**Plasmodium falciparum PF3D7_1457300 (MA3 domain-containing protein, putative)**

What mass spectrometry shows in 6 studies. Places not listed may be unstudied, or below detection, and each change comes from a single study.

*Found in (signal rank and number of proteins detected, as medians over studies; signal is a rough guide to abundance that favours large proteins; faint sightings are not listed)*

- cultured cells (Plasmodium falciparum with Homo sapiens) [no. 130 of 2600 (1 study)]
- stage V gametocytes [no. 160 of 2300 (1 study)]
- cultured cells [no. 450 of 3800 (2 studies, 400 to 500)]
- asexual blood stage (Plasmodium falciparum with Homo sapiens) [no. 820 of 5900 (1 study)]
- gametocytes [no. 1000 of 4300 (1 study)]

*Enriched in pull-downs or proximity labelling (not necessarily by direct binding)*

- streptavidin pull-downs from schizont-stage Plasmodium falciparum NF54 parasites cultured in human erythrocytes; PfSAMS-GFP-BirA pull-down vs wild-type NF54 control pull-down: 3.5× (n=3)